== Chromatin remodeling protein SHL (SHL), Arabidopsis thaliana ==

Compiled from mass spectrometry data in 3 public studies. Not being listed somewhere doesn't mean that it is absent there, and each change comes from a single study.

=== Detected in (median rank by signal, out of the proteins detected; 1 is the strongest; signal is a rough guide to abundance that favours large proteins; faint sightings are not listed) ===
seed [rank 3500 of 7800 (1 study)]
seedling [rank 4100 of 6800 (1 study)]
whole plant [rank 6000 of 10000 (1 study)]